**SACM1L – SAC1 like phosphatidylinositide phosphatase in Canis lupus**

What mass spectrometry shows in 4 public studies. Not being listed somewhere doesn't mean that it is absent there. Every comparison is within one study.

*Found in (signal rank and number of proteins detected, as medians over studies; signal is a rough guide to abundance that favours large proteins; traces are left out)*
mammary tumor [#640 of 2000 (1 study)]
endothelial colony-forming cells [#3600 of 7200 (1 study)]

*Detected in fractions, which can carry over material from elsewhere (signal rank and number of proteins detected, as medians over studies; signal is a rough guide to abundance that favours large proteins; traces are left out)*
ileum, mucus [#910 of 3100 (1 study)]

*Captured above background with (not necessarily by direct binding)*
claudin 12 pull-down vs GFP alone [anti-GFP pull-downs from MDCK-C7 cells expressing tagged human claudins or GFP]: 2.4× (n=4)